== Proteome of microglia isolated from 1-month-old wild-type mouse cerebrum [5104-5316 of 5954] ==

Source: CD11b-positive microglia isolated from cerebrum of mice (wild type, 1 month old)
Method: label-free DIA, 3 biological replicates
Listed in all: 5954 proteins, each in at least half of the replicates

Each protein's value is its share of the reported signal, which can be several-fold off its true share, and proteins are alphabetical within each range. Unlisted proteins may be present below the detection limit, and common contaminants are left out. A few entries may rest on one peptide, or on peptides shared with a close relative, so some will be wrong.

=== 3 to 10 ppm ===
gene	protein
Abca3	Phospholipid-transporting ATPase ABCA3
Abcg3	ATP-binding cassette sub-family G member 3
Abhd17b	Alpha/beta hydrolase domain-containing protein 17B
Abhd17c	Alpha/beta hydrolase domain-containing protein 17C
Abhd3	Phospholipase ABHD3
Acot11	Acyl-coenzyme A thioesterase 11
Acss2	Acetyl-coenzyme A synthetase, cytoplasmic
Add2	Beta-adducin
Agpat2	1-acyl-sn-glycerol-3-phosphate acyltransferase beta
Akr1c13	Aldo-keto reductase family 1 member C13
Alg6	Dolichyl pyrophosphate Man9GlcNAc2 alpha-1,3-glucosyltransferase
Als2	Alsin
Amz1	Archaemetzincin-1
Angel2	Protein angel homolog 2
Ap4e1	AP-4 complex subunit epsilon-1
Apba1	Amyloid-beta A4 precursor protein-binding family A member 1
Apobec2	C->U-editing enzyme APOBEC-2
Apobec3	DNA dC->dU-editing enzyme APOBEC-3
Arfgap3	ADP-ribosylation factor GTPase-activating protein 3
Arhgef12	Rho guanine nucleotide exchange factor 12
Arl6ip4	ADP-ribosylation factor-like protein 6-interacting protein 4
Armc6	Armadillo repeat-containing protein 6
Atp13a2	Polyamine-transporting ATPase 13A2
Atp9a	Probable phospholipid-transporting ATPase IIA
B3galnt1	UDP-GalNAc:beta-1,3-N-acetylgalactosaminyltransferase 1
B3glct	Beta-1,3-glucosyltransferase
Bltp3b	Bridge-like lipid transfer protein family member 3B
C3	Complement C3
Cacul1	CDK2-associated and cullin domain-containing protein 1
Camkv	CaM kinase-like vesicle-associated protein
Camsap1	Calmodulin-regulated spectrin-associated protein 1
Cars2	Probable cysteine--tRNA ligase, mitochondrial
Cd74	H-2 class II histocompatibility antigen gamma chain
Cdk17	Cyclin-dependent kinase 17
Cdkn2aipnl	CDKN2AIP N-terminal-like protein
Chd2	Chromodomain-helicase-DNA-binding protein 2
Chgb	Secretogranin-1
Chlsn	Cholesin
Chmp7	Charged multivesicular body protein 7
Cic	Protein capicua homolog
Clcn6	H(+)/Cl(-) exchange transporter 6
Cnep1r1	Nuclear envelope phosphatase-regulatory subunit 1
Cnot4	CCR4-NOT transcription complex subunit 4
Cog1	Conserved oligomeric Golgi complex subunit 1
Cog4	Conserved oligomeric Golgi complex subunit 4
Coq10b	Coenzyme Q-binding protein COQ10 homolog B, mitochondrial
Coq7	NADPH-dependent 3-demethoxyubiquinone 3-hydroxylase, mitochondrial
Coq8a	Atypical kinase COQ8A, mitochondrial
Ctif	CBP80/20-dependent translation initiation factor
Cyfip2	Cytoplasmic FMR1-interacting protein 2
Cyp27a1	Sterol 26-hydroxylase, mitochondrial
Dap3	Small ribosomal subunit protein mS29
Ddx56	Probable ATP-dependent RNA helicase DDX56
Dmtn	Dematin
Dnaaf5	Dynein axonemal assembly factor 5
Dph1	2-(3-amino-3-carboxypropyl)histidine synthase subunit 1
Dph7	Diphthine methyltransferase
Dus2	tRNA-dihydrouridine(20) synthase [NAD(P)+]-like
Eed	Polycomb protein EED
Eif2ak4	eIF-2-alpha kinase GCN2
Eml5	Echinoderm microtubule-associated protein-like 5
Enpp1	Ectonucleotide pyrophosphatase/phosphodiesterase family member 1
Enpp6	Glycerophosphocholine cholinephosphodiesterase ENPP6
Epb41l1	Band 4.1-like protein 1
Ercc1	DNA excision repair protein ERCC-1
Ermn	Ermin
Fam210a	Protein FAM210A
Fblim1	Filamin-binding LIM protein 1
Fbxo3	F-box only protein 3
Fggy	FGGY carbohydrate kinase domain-containing protein
Fnbp4	Formin-binding protein 4
Fntb	Protein farnesyltransferase subunit beta
Fth1	Ferritin heavy chain
Fxn	Frataxin, mitochondrial
Gabra1/Gabra5	Gamma-aminobutyric acid receptor subunit alpha-1
Gad1	Glutamate decarboxylase 1
Gale	UDP-glucose 4-epimerase
Galnt7	N-acetylgalactosaminyltransferase 7
Garnl3	GTPase-activating Rap/Ran-GAP domain-like protein 3
Ggcx	Vitamin K-dependent gamma-carboxylase
Ggt7	Glutathione hydrolase 7
Gle1	mRNA export factor GLE1
Glmn	Glomulin
Gria3	Glutamate receptor 3
Gsap	Gamma-secretase-activating protein
Gsdme	Gasdermin-E
Gtdc1	tRNA-queuosine alpha-mannosyltransferase
Guf1	Translation factor Guf1, mitochondrial
H2ac25/Hist1h2af/H2ac12/…	Histone H2A type 3
Ifnar2	Interferon alpha/beta receptor 2
Il1rap	Interleukin-1 receptor accessory protein
Ints7	Integrator complex subunit 7
Itpk1	Inositol-tetrakisphosphate 1-kinase
Jmjd6	Bifunctional arginine demethylase and lysyl-hydroxylase JMJD6
Jup	Junction plakoglobin
Katnal1	Katanin p60 ATPase-containing subunit A-like 1
Kdelr1	ER lumen protein-retaining receptor 1
Lpgat1	Acyl-CoA:lysophosphatidylglycerol acyltransferase 1
Lrmda	Leucine-rich melanocyte differentiation-associated protein
Lrrc41	Leucine-rich repeat-containing protein 41
Lrrc8d	Volume-regulated anion channel subunit LRRC8D
Lss	Lanosterol synthase
Man1b1	Endoplasmic reticulum mannosyl-oligosaccharide 1,2-alpha-mannosidase
Mcfd2	Multiple coagulation factor deficiency protein 2 homolog
Mcl1	Induced myeloid leukemia cell differentiation protein Mcl-1 homolog
Mcm5	DNA replication licensing factor MCM5
Mcoln1	Mucolipin-1
Med17	Mediator of RNA polymerase II transcription subunit 17
Mgat1	Alpha-1,3-mannosyl-glycoprotein 2-beta-N-acetylglucosaminyltransferase
Mphosph8	M-phase phosphoprotein 8
Mpv17	Mitochondrial inner membrane protein Mpv17
Mrpl11	Large ribosomal subunit protein uL11m
Mrpl20	Large ribosomal subunit protein bL20m
Mrpl39	Large ribosomal subunit protein mL39
Mrpl44	Large ribosomal subunit protein mL44
Mrpl47	Large ribosomal subunit protein uL29m
Mrpl49	Large ribosomal subunit protein mL49
Mrps27	Small ribosomal subunit protein mS27
Mrps28	Small ribosomal subunit protein bS1m
Mrps35	Small ribosomal subunit protein mS35
Mtg1	Mitochondrial ribosome-associated GTPase 1
Myo5a	Unconventional myosin-Va
Mzt1	Mitotic-spindle organizing protein 1
Mzt2	Mitotic-spindle organizing protein 2
Naa16	N-alpha-acetyltransferase 16, NatA auxiliary subunit
Nabp2	SOSS complex subunit B1
Ncbp3	Nuclear cap-binding protein subunit 3
Ndc1	Nucleoporin NDC1
Noc2l	Nucleolar complex protein 2 homolog
Nop10	H/ACA ribonucleoprotein complex subunit 3
Nosip	Nitric oxide synthase-interacting protein
Nudt7	Peroxisomal coenzyme A diphosphatase NUDT7
Pak4	Serine/threonine-protein kinase PAK 4
Pde4a/Pde4d	3',5'-cyclic-AMP phosphodiesterase 4A
Penk	Proenkephalin-A
Plekha1	Pleckstrin homology domain-containing family A member 1
Plekhb1	Pleckstrin homology domain-containing family B member 1
Plxna4	Plexin-A4
Pm20d2	Xaa-Arg dipeptidase
Pogz	Pogo transposable element with ZNF domain
Polr2i	DNA-directed RNA polymerase II subunit RPB9
Polr2j	DNA-directed RNA polymerase II subunit RPB11
Ppcdc	Phosphopantothenoylcysteine decarboxylase
Ppp1r12b	Protein phosphatase 1 regulatory subunit 12B
Prpf39	Pre-mRNA-processing factor 39
Prrt2	Proline-rich transmembrane protein 2
Psen2	Presenilin-2
Psmg4	Proteasome assembly chaperone 4
Ptgfrn	Prostaglandin F2 receptor negative regulator
Ptk2	Focal adhesion kinase 1
Pusl1	tRNA pseudouridine synthase-like 1
Rab3b	Ras-related protein Rab-3B
Rbm5	RNA-binding protein 5
Rgs3	Regulator of G-protein signaling 3
Rnaseh2c	Ribonuclease H2 subunit C
Rnf25	E3 ubiquitin-protein ligase RNF25
Rps19bp1	Active regulator of SIRT1
Rps6kb1	Ribosomal protein S6 kinase beta-1
Rrm2b	Ribonucleoside-diphosphate reductase subunit M2 B
Rrp9	U3 small nucleolar RNA-interacting protein 2
Rtf2	Replication termination factor 2
Runx1	Runt-related transcription factor 1
Sap30l	Histone deacetylase complex subunit SAP30L
Serpinb1a	Leukocyte elastase inhibitor A
Serpinc1	Antithrombin-III
Shfl	Shiftless antiviral inhibitor of ribosomal frameshifting protein homolog
Slc18a2	Synaptic vesicular amine transporter
Slc25a19	Mitochondrial thiamine pyrophosphate carrier
Slc25a24	Mitochondrial adenyl nucleotide antiporter SLC25A24
Slc25a35	Solute carrier family 25 member 35
Smap	Small acidic protein
Smarcd1	SWI/SNF-related matrix-associated actin-dependent regulator of chromatin subfamily D member 1
Sncg	Gamma-synuclein
Snx7	Sorting nexin-7
Sorbs1	Sorbin and SH3 domain-containing protein 1
Sorl1	Sortilin-related receptor
Sra1	Steroid receptor RNA activator 1
Stk39	STE20/SPS1-related proline-alanine-rich protein kinase
Supt6h	Transcription elongation factor SPT6
Taf10	Transcription initiation factor TFIID subunit 10
Taf5	Transcription initiation factor TFIID subunit 5
Taf8	Transcription initiation factor TFIID subunit 8
Tbc1d8b	TBC1 domain family member 8B
Tbp	TATA-box-binding protein
Telo2	Telomere length regulation protein TEL2 homolog
Tktl1	Transketolase-like protein 1
Tlr5	Toll-like receptor 5
Tmem259	Membralin
Tomm6	Mitochondrial import receptor subunit TOM6 homolog
Tpk1	Thiamine pyrophosphokinase 1
Traf3	TNF receptor-associated factor 3
Traf3ip3	TRAF3-interacting JNK-activating modulator
Traf7	E3 ubiquitin-protein ligase TRAF7
Triobp	TRIO and F-actin-binding protein
Trmt1	tRNA (guanine(26)-N(2))-dimethyltransferase
Trmt44	Probable tRNA (uracil-O(2)-)-methyltransferase
Trrap	Transformation/transcription domain-associated protein
Ttc7a	Tetratricopeptide repeat protein 7A
Ttpal	Alpha-tocopherol transfer protein-like
Tubgcp4	Gamma-tubulin complex component 4
Ubr3	E3 ubiquitin-protein ligase UBR3
Ulk3	Serine/threonine-protein kinase ULK3
Usp12	Ubiquitin carboxyl-terminal hydrolase 12
Usp16	Ubiquitin carboxyl-terminal hydrolase 16
Vars2	Valine--tRNA ligase, mitochondrial
Wdr83os	PAT complex subunit Asterix
Xdh	Xanthine dehydrogenase/oxidase
Xpo5	Exportin-5
Xrcc5	X-ray repair cross-complementing protein 5
Yeats4	YEATS domain-containing protein 4
Znf330	Zinc finger protein 330
Znf787	Zinc finger protein 787
Znf830	Zinc finger protein 830